== Protein content of mouse liver (C57BL/6J males, vehicle or acetaminophen, 0–24 h) (rows 1–270 of 3248) ==

Livers were taken from fasted adult male C57BL/6J mice given either vehicle or an oral dose of acetaminophen (300 mg/kg) and collected at times up to 24 h afterwards. Acetaminophen is converted in the liver to the reactive metabolite NAPQI, which depletes glutathione and damages hepatocytes. This list pools treated and control animals, so it reflects the general make-up of mouse liver rather than any one condition.

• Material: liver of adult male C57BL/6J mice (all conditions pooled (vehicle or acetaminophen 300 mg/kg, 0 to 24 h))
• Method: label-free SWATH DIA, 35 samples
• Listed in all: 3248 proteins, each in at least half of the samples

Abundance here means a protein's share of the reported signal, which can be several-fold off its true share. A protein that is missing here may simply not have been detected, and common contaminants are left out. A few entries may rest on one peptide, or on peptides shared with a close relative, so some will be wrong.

• Hbb-bs Beta-globin [A8DUK4]: 4.4%
• Fabp1 Fatty acid-binding protein, liver [P12710]: 3.6%
• Hba Hemoglobin subunit alpha [P01942]: 2.4%
• Cps1 Carbamoyl-phosphate synthase [ammonia], mitochondrial [Q8C196]: 2.2%
• H2bc7/H2bc14/H2bc3/… Histone H2B type 1-F/J/L [P10853]: 1.5%
• Atp5f1b ATP synthase F(1) complex catalytic subunit beta, mitochondrial [P56480]: 1.3%
• Gstp1 Glutathione S-transferase P 1 [P19157]: 1.2%
• Aldob Fructose-bisphosphate aldolase B [Q91Y97]: 1.1%
• Bhmt Betaine--homocysteine S-methyltransferase 1 [O35490]: 1.1%
• Arg1 Arginase-1 [Q61176]: 0.89%
• Alb Albumin [P07724]: 0.83%
• Hmgcs2 Hydroxymethylglutaryl-CoA synthase, mitochondrial [P54869]: 0.78%
• Ass1 Argininosuccinate synthase [P16460]: 0.75%
• Gsta3 Glutathione S-transferase A3 [P30115]: 0.72%
• Rida 2-iminobutanoate/2-iminopropanoate deaminase [P52760]: 0.7%
• Gstm1 Glutathione S-transferase Mu 1 [P10649]: 0.65%
• Adh1 Alcohol dehydrogenase 1 [P00329]: 0.64%
• Pgm1 Phosphoglucomutase-1 [Q9D0F9]: 0.55%
• Mgst1 Microsomal glutathione S-transferase 1 [Q91VS7]: 0.54%
• Acaa2 3-ketoacyl-CoA thiolase, mitochondrial [Q8BWT1]: 0.49%
• Aldh2 Aldehyde dehydrogenase, mitochondrial [P47738]: 0.41%
• Cat Catalase [P24270]: 0.41%
• Ahcy Adenosylhomocysteinase [P50247]: 0.4%
• Rps27a Ubiquitin-ribosomal protein eS31 fusion protein [P62983]: 0.39%
• Mat1a S-adenosylmethionine synthase isoform type-1 [Q91X83]: 0.39%
• Eef1a1 Elongation factor 1-alpha 1 [P10126]: 0.35%
• Scp2 Sterol carrier protein 2 [P32020]: 0.35%
• Hspa8 Heat shock cognate 71 kDa protein [P63017]: 0.35%
• Otc Ornithine transcarbamylase, mitochondrial [P11725]: 0.34%
• Dbi Acyl-CoA-binding protein [P31786]: 0.33%
• Atp5f1a ATP synthase F(1) complex subunit alpha, mitochondrial [Q03265]: 0.3%
• Inmt Indolethylamine N-methyltransferase [P40936]: 0.3%
• Mdh2 Malate dehydrogenase, mitochondrial [P08249]: 0.3%
• Ces3a Carboxylesterase 3A [Q63880]: 0.29%
• Slc25a5 ADP/ATP translocase 2 [P51881]: 0.29%
• Got2 Aspartate aminotransferase, mitochondrial [P05202]: 0.28%
• Atp5po ATP synthase peripheral stalk subunit OSCP, mitochondrial [Q9DB20]: 0.28%
• Tst Thiosulfate sulfurtransferase [P52196]: 0.27%
• Glud1 Glutamate dehydrogenase 1, mitochondrial [P26443]: 0.27%
• Cad Multifunctional protein CAD [B2RQC6]: 0.26%
• Ndrg2 Protein NDRG2 [Q9QYG0]: 0.26%
• Atp5mg ATP synthase F(0) complex subunit g, mitochondrial [Q9CPQ8]: 0.24%
• Prdx1 Peroxiredoxin-1 [P35700]: 0.24%
• Ehhadh Peroxisomal bifunctional enzyme [Q9DBM2]: 0.24%
• Cox5a Cytochrome c oxidase subunit 5A, mitochondrial [P12787]: 0.23%
• Asl Argininosuccinate lyase [Q91YI0]: 0.22%
• Keg1 Glycine N-acyltransferase-like protein Keg1 [Q9DCY0]: 0.22%
• Atp5me ATP synthase F(0) complex subunit e, mitochondrial [Q06185]: 0.22%
• Nudt7 Peroxisomal coenzyme A diphosphatase NUDT7 [Q99P30]: 0.22%
• Gnmt Glycine N-methyltransferase [Q9QXF8]: 0.22%
• Ca3 Carbonic anhydrase 3 [P16015]: 0.22%
• Hspa5 Endoplasmic reticulum chaperone BiP [P20029]: 0.22%
• Chdh Choline dehydrogenase, mitochondrial [Q8BJ64]: 0.22%
• Aldh1l1 Cytosolic 10-formyltetrahydrofolate dehydrogenase [Q8R0Y6]: 0.22%
• Ttll12 Tubulin--tyrosine ligase-like protein 12 [Q3UDE2]: 0.21%
• Etnk1 Ethanolamine kinase 1 [Q9D4V0]: 0.21%, detected in 34 of 35
• Arfgap1 ADP-ribosylation factor GTPase-activating protein 1 [Q9EPJ9]: 0.21%
• Hadha Trifunctional enzyme subunit alpha, mitochondrial [Q8BMS1]: 0.2%
• Uox Uricase [P25688]: 0.19%
• Etfb Electron transfer flavoprotein subunit beta [Q9DCW4]: 0.19%
• Pdcd10 Programmed cell death protein 10 [Q8VE70]: 0.19%
• Etfa Electron transfer flavoprotein subunit alpha, mitochondrial [Q99LC5]: 0.19%
• Myh11 Myosin-11 [O08638]: 0.19%
• Ephx2 Bifunctional epoxide hydrolase 2 [P34914]: 0.19%
• Pgk1 Phosphoglycerate kinase 1 [P09411]: 0.19%
• Ak2 Adenylate kinase 2, mitochondrial [Q9WTP6]: 0.18%
• Hpd 4-hydroxyphenylpyruvate dioxygenase [P49429]: 0.18%
• Krt8 Keratin, type II cytoskeletal 8 [P11679]: 0.18%
• Gnpnat1 Glucosamine 6-phosphate N-acetyltransferase [Q9JK38]: 0.18%
• Gapdh Glyceraldehyde-3-phosphate dehydrogenase [P16858]: 0.17%
• Actb/Actg1 Actin, cytoplasmic 1 [P60710]: 0.17%
• Rpl22l1 Ribosomal protein eL22-like 1 [Q9D7S7]: 0.17%
• Acadm Medium-chain specific acyl-CoA dehydrogenase, mitochondrial [P45952]: 0.16%
• Tkfc Triokinase/FMN cyclase [Q8VC30]: 0.16%
• Stat1 Signal transducer and activator of transcription 1 [P42225]: 0.16%
• Uqcrc2 Cytochrome b-c1 complex subunit 2, mitochondrial [Q9DB77]: 0.16%
• Aldh1a1 Aldehyde dehydrogenase 1A1 [P24549]: 0.16%
• Ddt D-dopachrome decarboxylase [O35215]: 0.16%
• Dmgdh Dimethylglycine dehydrogenase, mitochondrial [Q9DBT9]: 0.16%
• Cyp2f2 Cytochrome P450 2F2 [P33267]: 0.15%
• Ldha L-lactate dehydrogenase A chain [P06151]: 0.15%
• P4hb Protein disulfide-isomerase [P09103]: 0.15%
• Pank4 4'-phosphopantetheine phosphatase [Q80YV4]: 0.15%
• Fmo4 Dimethylaniline monooxygenase [N-oxide-forming] 4 [Q8VHG0]: 0.15%, detected in 32 of 35
• Hspa9 Stress-70 protein, mitochondrial [P38647]: 0.15%
• Rgn Regucalcin [Q64374]: 0.15%
• Cox5b Cytochrome c oxidase subunit 5B, mitochondrial [P19536]: 0.15%
• Slc27a2 Long-chain fatty acid transport protein 2 [O35488]: 0.15%
• Tpi1 Triosephosphate isomerase [P17751]: 0.15%
• Acox1 Peroxisomal acyl-coenzyme A oxidase 1 [Q9R0H0]: 0.15%
• Prdx6 Peroxiredoxin-6 [O08709]: 0.15%
• Med12 Mediator of RNA polymerase II transcription subunit 12 [A2AGH6]: 0.14%
• Serpinf2 Alpha-2-antiplasmin [Q61247]: 0.14%, detected in 34 of 35
• Eif2b5 Translation initiation factor eIF2B subunit epsilon [Q8CHW4]: 0.14%, detected in 33 of 35
• Krt18 Keratin, type I cytoskeletal 18 [P05784]: 0.14%
• Aldh6a1 Methylmalonate-semialdehyde/malonate-semialdehyde dehydrogenase [acylating], mitochondrial [Q9EQ20]: 0.14%
• Gpx1 Glutathione peroxidase 1 [P11352]: 0.14%
• Ces1d Carboxylesterase 1D [Q8VCT4]: 0.14%
• Abcd3 ATP-binding cassette sub-family D member 3 [P55096]: 0.14%
• Rpl27a Large ribosomal subunit protein uL15 [P14115]: 0.14%
• Acat1 Acetyl-CoA acetyltransferase, mitochondrial [Q8QZT1]: 0.14%
• Eno1 Alpha-enolase [P17182]: 0.14%
• Lipa Lysosomal acid lipase/cholesteryl ester hydrolase [Q9Z0M5]: 0.13%, detected in 34 of 35
• Decr1 2,4-dienoyl-CoA reductase [(3E)-enoyl-CoA-producing], mitochondrial [Q9CQ62]: 0.13%
• Ndufa4 Cytochrome c oxidase subunit NDUFA4 [Q62425]: 0.13%
• Ganab Neutral alpha-glucosidase AB [Q8BHN3]: 0.13%
• Pitrm1 Presequence protease, mitochondrial [Q8K411]: 0.13%
• Hadh Hydroxyacyl-coenzyme A dehydrogenase, mitochondrial [Q61425]: 0.13%
• Hadhb Trifunctional enzyme subunit beta, mitochondrial [Q99JY0]: 0.13%
• Pc Pyruvate carboxylase, mitochondrial [Q05920]: 0.13%
• Ogdh 2-oxoglutarate dehydrogenase complex component E1 [Q60597]: 0.13%
• Calr Calreticulin [P14211]: 0.13%
• Prdx5 Peroxiredoxin-5, mitochondrial [P99029]: 0.13%
• Sod1 Superoxide dismutase [Cu-Zn] [P08228]: 0.13%
• Mtrex Exosome RNA helicase MTR4 [Q9CZU3]: 0.12%
• Got1 Aspartate aminotransferase, cytoplasmic [P05201]: 0.12%
• Kif13a Kinesin-like protein KIF13A [Q9EQW7]: 0.12%
• Glo1 Lactoylglutathione lyase [Q9CPU0]: 0.12%
• Hsd11b1 11-beta-hydroxysteroid dehydrogenase 1 [P50172]: 0.12%
• Atp5pd ATP synthase peripheral stalk subunit d, mitochondrial [Q9DCX2]: 0.12%
• Shfl Shiftless antiviral inhibitor of ribosomal frameshifting protein homolog [Q8CAK3]: 0.12%, detected in 30 of 35
• Vapb Vesicle-associated membrane protein-associated protein B [Q9QY76]: 0.12%
• Hspd1 60 kDa heat shock protein, mitochondrial [P63038]: 0.12%
• Nmnat3 Nicotinamide/nicotinic acid mononucleotide adenylyltransferase 3 [Q99JR6]: 0.12%, detected in 34 of 35
• Aldh4a1 Delta-1-pyrroline-5-carboxylate dehydrogenase, mitochondrial [Q8CHT0]: 0.12%
• Sult1a1 Sulfotransferase 1A1 [P52840]: 0.12%
• Atp5pf ATP synthase peripheral stalk subunit F6, mitochondrial [P97450]: 0.12%
• Pmpcb Mitochondrial-processing peptidase subunit beta [Q9CXT8]: 0.12%
• Tubb4b/Tubb4a Tubulin beta-4B chain [P68372]: 0.12%
• Mccc2 Methylcrotonoyl-CoA carboxylase beta chain, mitochondrial [Q3ULD5]: 0.12%
• Adk Adenosine kinase [P55264]: 0.11%
• Actbl2 Beta-actin-like protein 2 [Q8BFZ3]: 0.11%
• Akr1c6 Estradiol 17 beta-dehydrogenase 5 [P70694]: 0.11%
• Rpsa Small ribosomal subunit protein uS2 [P14206]: 0.11%
• Zzef1 Zinc finger ZZ-type and EF-hand domain-containing protein 1 [Q5SSH7]: 0.11%
• Pdia3 Protein disulfide-isomerase A3 [P27773]: 0.11%
• Acadl Long-chain specific acyl-CoA dehydrogenase, mitochondrial [P51174]: 0.11%
• Rplp2 Large ribosomal subunit protein P2 [P99027]: 0.11%
• Pah Phenylalanine-4-hydroxylase [P16331]: 0.11%
• Eef2 Elongation factor 2 [P58252]: 0.11%
• Hsp90b1 Endoplasmin [P08113]: 0.11%
• Hacl1 2-hydroxyacyl-CoA lyase 1 [Q9QXE0]: 0.11%
• Akr1a1 Aldo-keto reductase family 1 member A1 [Q9JII6]: 0.11%
• Hsp90ab1 Heat shock protein HSP 90-beta [P11499]: 0.11%
• Cyp2d10 Cytochrome P450 2D10 [P24456]: 0.1%
• Rrbp1 Ribosome-binding protein 1 [Q99PL5]: 0.1%
• Cth Cystathionine gamma-lyase [Q8VCN5]: 0.1%
• Haao 3-hydroxyanthranilate 3,4-dioxygenase [Q78JT3]: 0.1%
• Rbm34 RNA-binding protein 34 [Q8C5L7]: 0.1%
• Nid1 Nidogen-1 [P10493]: 0.1%, detected in 33 of 35
• Cox6b1 Cytochrome c oxidase subunit 6B1 [P56391]: 0.1%
• Pfn1 Profilin-1 [P62962]: 0.1%
• Pawr PRKC apoptosis WT1 regulator protein [Q925B0]: 0.099%
• Phb2 Prohibitin-2 [O35129]: 0.098%
• Gstt2 Glutathione S-transferase theta-2 [Q61133]: 0.098%
• Ugt1a1 UDP-glucuronosyltransferase 1A1 [Q63886]: 0.097%
• Hint1 Adenosine 5'-monophosphoramidase HINT1 [P70349]: 0.097%
• Pgam1 Phosphoglycerate mutase 1 [Q9DBJ1]: 0.096%
• Fasn Fatty acid synthase [P19096]: 0.096%
• Mttp Microsomal triglyceride transfer protein large subunit [O08601]: 0.095%
• Zc3hav1 Zinc finger CCCH-type antiviral protein 1 [Q3UPF5]: 0.095%
• Pofut1 GDP-fucose protein O-fucosyltransferase 1 [Q91ZW2]: 0.095%, detected in 30 of 35
• Oat Ornithine aminotransferase, mitochondrial [P29758]: 0.095%
• Glyat Glycine N-acyltransferase [Q91XE0]: 0.093%
• Golga3 Golgin subfamily A member 3 [P55937]: 0.093%, detected in 31 of 35
• Aldh7a1 Alpha-aminoadipic semialdehyde dehydrogenase [Q9DBF1]: 0.093%
• Sord Sorbitol dehydrogenase [Q64442]: 0.092%
• Cyc1 Cytochrome c1, heme protein, mitochondrial [Q9D0M3]: 0.092%
• Tf Serotransferrin [Q921I1]: 0.09%
• Sptbn1 Spectrin beta chain, non-erythrocytic 1 [Q62261]: 0.09%
• Lsm4 U6 snRNA-associated Sm-like protein LSm4 [Q9QXA5]: 0.09%, detected in 34 of 35
• Ces3b Carboxylesterase 3B [Q8VCU1]: 0.09%
• Cct8 T-complex protein 1 subunit theta [P42932]: 0.09%
• Qdpr Dihydropteridine reductase [Q8BVI4]: 0.09%
• Cyp2d26 Cytochrome P450 2D26 [Q8CIM7]: 0.089%
• Rps3 Small ribosomal subunit protein uS3 [P62908]: 0.089%
• Hgd Homogentisate 1,2-dioxygenase [O09173]: 0.086%
• Aldh8a1 2-aminomuconic semialdehyde dehydrogenase [Q8BH00]: 0.086%
• Pck1 Phosphoenolpyruvate carboxykinase, cytosolic [GTP] [Q9Z2V4]: 0.086%
• Dnajc3 DnaJ homolog subfamily C member 3 [Q91YW3]: 0.086%
• Rack1 Small ribosomal subunit protein RACK1 [P68040]: 0.086%
• Unc45a Protein unc-45 homolog A [Q99KD5]: 0.086%
• Ugt2b17 UDP-glucuronosyltransferase 2B17 [P17717]: 0.085%
• Sardh Sarcosine dehydrogenase, mitochondrial [Q99LB7]: 0.085%
• Suclg2 Succinate--CoA ligase [GDP-forming] subunit beta, mitochondrial [Q9Z2I8]: 0.085%
• Stip1 Stress-induced-phosphoprotein 1 [Q60864]: 0.085%
• Sdha Succinate dehydrogenase [ubiquinone] flavoprotein subunit, mitochondrial [Q8K2B3]: 0.085%
• Acads Short-chain specific acyl-CoA dehydrogenase, mitochondrial [Q07417]: 0.084%
• Uba1 Ubiquitin-like modifier-activating enzyme 1 [Q02053]: 0.084%
• Edf1 Endothelial differentiation-related factor 1 [Q9JMG1]: 0.084%, detected in 34 of 35
• Cyp4a14 Cytochrome P450 4A14 [O35728]: 0.084%
• Fga Fibrinogen alpha chain [E9PV24]: 0.084%
• Fbp1 Fructose-1,6-bisphosphatase 1 [Q9QXD6]: 0.084%
• Bdh1 D-beta-hydroxybutyrate dehydrogenase, mitochondrial [Q80XN0]: 0.083%
• Hspe1 10 kDa heat shock protein, mitochondrial [Q64433]: 0.083%
• Glul Glutamine synthetase [P15105]: 0.082%
• Mdh1 Malate dehydrogenase, cytoplasmic [P14152]: 0.082%
• Eftud2 116 kDa U5 small nuclear ribonucleoprotein component [O08810]: 0.082%
• Rps7 Small ribosomal subunit protein eS7 [P62082]: 0.082%
• Prdx2 Peroxiredoxin-2 [Q61171]: 0.081%
• Apob Apolipoprotein B-100 [E9Q414]: 0.081%
• Eml1 Echinoderm microtubule-associated protein-like 1 [Q05BC3]: 0.081%, detected in 20 of 35
• Hmgcl Hydroxymethylglutaryl-CoA lyase, mitochondrial [P38060]: 0.081%
• FAM120A Constitutive coactivator of PPAR-gamma-like protein 1 [Q6A0A9]: 0.081%
• Cltc Clathrin heavy chain 1 [Q68FD5]: 0.081%
• Cpt2 Carnitine O-palmitoyltransferase 2, mitochondrial [P52825]: 0.08%
• Dlst Dihydrolipoyllysine-residue succinyltransferase component of 2-oxoglutarate dehydrogenase complex, mitochondrial [Q9D2G2]: 0.08%
• Suclg1 Succinate--CoA ligase [ADP/GDP-forming] subunit alpha, mitochondrial [Q9WUM5]: 0.08%
• Sec14l2 SEC14-like protein 2 [Q99J08]: 0.08%
• Fh Fumarate hydratase, mitochondrial [P97807]: 0.08%
• Echs1 Enoyl-CoA hydratase, mitochondrial [Q8BH95]: 0.079%
• Nipsnap1 Protein NipSnap homolog 1 [O55125]: 0.079%
• Eno3 Beta-enolase [P21550]: 0.078%
• H4c1 Histone H4 [P62806]: 0.078%
• Vcp Transitional endoplasmic reticulum ATPase [Q01853]: 0.078%
• Acsl1 Long-chain-fatty-acid--CoA ligase 1 [P41216]: 0.078%
• Uroc1 Urocanate hydratase [Q8VC12]: 0.077%
• Aco1 Cytoplasmic aconitate hydratase [P28271]: 0.077%
• Ppia Peptidyl-prolyl cis-trans isomerase A [P17742]: 0.077%
• Cenpv Centromere protein V [Q9CXS4]: 0.076%
• Srp68 Signal recognition particle subunit SRP68 [Q8BMA6]: 0.076%
• Gstz1 Maleylacetoacetate isomerase [Q9WVL0]: 0.076%
• Lmna Prelamin-A/C [P48678]: 0.075%
• Akr1c14 3-alpha-hydroxysteroid dehydrogenase type 1 [Q91WT7]: 0.075%
• Sorbs2 Sorbin and SH3 domain-containing protein 2 [Q3UTJ2]: 0.074%
• Rplp0 Large ribosomal subunit protein uL10 [P14869]: 0.074%
• Clic1 Chloride intracellular channel protein 1 [Q9Z1Q5]: 0.074%
• Cep350 Centrosome-associated protein 350 [E9Q309]: 0.074%
• Acot13 Acyl-coenzyme A thioesterase 13 [Q9CQR4]: 0.074%
• Pebp1 Phosphatidylethanolamine-binding protein 1 [P70296]: 0.073%
• Fmo5 Flavin-containing monooxygenase 5 [P97872]: 0.073%
• Aifm1 Apoptosis-inducing factor 1, mitochondrial [Q9Z0X1]: 0.073%
• Slc25a13 Electrogenic aspartate/glutamate antiporter SLC25A13, mitochondrial [Q9QXX4]: 0.073%
• Sdhb Succinate dehydrogenase [ubiquinone] iron-sulfur subunit, mitochondrial [Q9CQA3]: 0.072%
• Fah Fumarylacetoacetase [P35505]: 0.072%
• Acaa1a 3-ketoacyl-CoA thiolase A, peroxisomal [Q921H8]: 0.072%
• Maob Amine oxidase [flavin-containing] B [Q8BW75]: 0.072%
• Psmd11 26S proteasome non-ATPase regulatory subunit 11 [Q8BG32]: 0.072%
• Rps14 Small ribosomal subunit protein uS11 [P62264]: 0.072%
• Rps11 Small ribosomal subunit protein uS17 [P62281]: 0.072%
• Dap3 Small ribosomal subunit protein mS29 [Q9ER88]: 0.071%
• Hal Histidine ammonia-lyase [P35492]: 0.071%
• Serpina10 Protein Z-dependent protease inhibitor [Q8R121]: 0.071%
• Atp5pb ATP synthase peripheral stalk subunit b, mitochondrial [Q9CQQ7]: 0.071%
• Rps18 Small ribosomal subunit protein uS13 [P62270]: 0.07%
• Cse1l Exportin-2 [Q9ERK4]: 0.07%
• Mesd LRP chaperone MESD [Q9ERE7]: 0.07%
• Uqcrq Cytochrome b-c1 complex subunit 8 [Q9CQ69]: 0.069%
• Igbp1 Immunoglobulin-binding protein 1 [Q61249]: 0.069%
• Crk Adapter molecule crk [Q64010]: 0.069%, detected in 33 of 35
• Rdh7 Retinol dehydrogenase 7 [O88451]: 0.069%
• Rpl10a Large ribosomal subunit protein uL1 [P53026]: 0.069%
• Timm44 Mitochondrial import inner membrane translocase subunit TIM44 [O35857]: 0.069%
• Aox3 Aldehyde oxidase 3 [G3X982]: 0.069%
• Me1 NADP-dependent malic enzyme [P06801]: 0.068%
• Strap Serine-threonine kinase receptor-associated protein [Q9Z1Z2]: 0.068%
• Pdia6 Protein disulfide-isomerase A6 [Q922R8]: 0.067%
• Kyat3 Kynurenine--oxoglutarate transaminase 3 [Q71RI9]: 0.067%
• Tm9sf3 Transmembrane 9 superfamily member 3 [Q9ET30]: 0.067%
• Aldh9a1 4-trimethylaminobutyraldehyde dehydrogenase [Q9JLJ2]: 0.067%
• Ada Adenosine deaminase [P03958]: 0.067%
• Stim1 Stromal interaction molecule 1 [P70302]: 0.067%
• Idh1 Isocitrate dehydrogenase [NADP] cytoplasmic [O88844]: 0.066%
• Adh5 Alcohol dehydrogenase class-3 [P28474]: 0.065%
• Rpl22 Large ribosomal subunit protein eL22 [P67984]: 0.065%
• Ppib Peptidyl-prolyl cis-trans isomerase B [P24369]: 0.065%
• Vps13c Intermembrane lipid transfer protein VPS13C [Q8BX70]: 0.065%
• Cyp2a5 Cytochrome P450 2A5 [P20852]: 0.065%
• Idh2 Isocitrate dehydrogenase [NADP], mitochondrial [P54071]: 0.064%
• Pklr Pyruvate kinase PKLR [P53657]: 0.064%

Urea-cycle enzymes (Cps1, Arg1, Ass1, Otc, Asl), Fabp1 and methionine-cycle enzymes such as Bhmt, Mat1a, Ahcy and Gnmt rank high, as expected for hepatocytes. Several glutathione S-transferases (Gstp1, Gsta3, Gstm1, Mgst1) are also among the most abundant proteins, which is relevant to how the liver handles NAPQI. The high-ranking haemoglobin chains come from blood retained in the tissue.